Arabidopsis thaliana IDH5 Isocitrate dehydrogenase [NAD] catalytic subunit 5, mitochondrial [Q945K7]

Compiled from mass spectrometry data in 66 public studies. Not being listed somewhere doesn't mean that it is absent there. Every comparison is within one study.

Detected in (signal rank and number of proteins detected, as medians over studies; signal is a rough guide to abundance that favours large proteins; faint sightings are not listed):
• cell suspension culture  no. 340 of 4800 (1 study)
• whole plant  no. 550 of 4600 (5 studies, 470 to 1900)
• root  no. 600 of 4800 (7 studies, 300 to 2800)
• leaf trichomes  no. 310 of 940 (1 study)
• leaf epidermis  no. 760 of 3700 (1 study)
• cultured cells  no. 860 of 3500 (3 studies, 540 to 1600)
• leaf epidermis (Arabidopsis thaliana with Fusarium graminearum)  no. 900 of 3600 (1 study)
• seedling  no. 930 of 3800 (18 studies, middle half 640 to 1300)
• rosette  no. 860 of 3100 (4 studies, 500 to 2300)
• seedling (Arabidopsis thaliana with Actinacidiphila cocklensis)  no. 750 of 2400 (1 study)
• seedling (Arabidopsis thaliana with Actinacidiphila bryophytorum)  no. 760 of 2400 (1 study)
• mature pollen  no. 1000 of 3700 (1 study)
• seed  no. 1100 of 4600 (2 studies, 780 to 1500)
• leaf  no. 790 of 2300 (16 studies, middle half 530 to 960)
• shoot  no. 1300 of 4400 (5 studies, 490 to 2500)
• dry seed  no. 1600 of 2800 (1 study)

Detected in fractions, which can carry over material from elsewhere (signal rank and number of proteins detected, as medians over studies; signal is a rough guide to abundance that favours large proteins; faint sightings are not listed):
• cell suspension culture, soluble fraction  no. 220 of 6000 (1 study)
• pollen, mitochondria  no. 100 of 880 (1 study)
• chloroplasts  no. 340 of 3700 (1 study)
• hypocotyl, cytosol  no. 340 of 2900 (1 study)
• cotyledon, soluble fraction  no. 460 of 1800 (1 study)
• cultured cells, clathrin-coated vesicles  no. 860 of 3400 (1 study)

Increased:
• pNHP1 line vs wild type [leaves of 28-day-old Arabidopsis thaliana plants]: 1.8-fold (n=3)
• pNHP2 line vs wild type [leaves of 28-day-old Arabidopsis thaliana plants]: 2-fold (n=3)
• G. diazotrophicus PAL5 volatiles (21 days) vs no volatiles [roots of Arabidopsis thaliana seedlings]: 1.5-fold (n=3)
• 150 mM NaCl for 2 days vs untreated, in Col-0 [seedlings of Arabidopsis thaliana Col-0]: 1.7-fold (n=3)
• nitrogen starvation vs control with nitrogen [Arabidopsis thaliana Col-0 plants]: 1.6-fold (n=4)

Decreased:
• 72 h vs 48 h after imbibition [seeds of Arabidopsis thaliana Col-0]: 1.5-fold (n=3)
• 24 h white light vs 0 h (etiolated) [whole seedlings of Arabidopsis thaliana Col-0 grown 3 days in the dark]: 1.5-fold (n=3)
• 48 h white light vs 0 h (etiolated) [whole seedlings of Arabidopsis thaliana Col-0 grown 3 days in the dark]: 1.8-fold (n=3)
• 72 h white light vs 0 h (etiolated) [whole seedlings of Arabidopsis thaliana Col-0 grown 3 days in the dark]: 1.6-fold (n=3)
• 96 h white light vs 0 h (etiolated) [whole seedlings of Arabidopsis thaliana Col-0 grown 3 days in the dark]: 1.9-fold (n=3)

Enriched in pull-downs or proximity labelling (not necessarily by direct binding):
• IMTACT affinity-purified vs crude mitochondrial fraction, flower buds [mitochondria from flower buds of Arabidopsis thaliana expressing the IMTACT construct]: 2.1-fold (n=4)
• MTF BirA mitochondrial pull-down vs wild-type control pull-down [streptavidin pull-downs of mitochondria from Arabidopsis thaliana root cell cultures]: 2.6-fold (n=3)
• mRACE pull-down of MTF-labelled mitochondria vs wild-type negative control, root cultures [mRACE affinity purifications from Arabidopsis thaliana root cultures]: 2.4-fold (n=3)
• mRACE pull-down of MTF-labelled mitochondria vs wild-type negative control, seedlings [mRACE affinity purifications from seedlings of Arabidopsis thaliana]: 2.4-fold (n=4)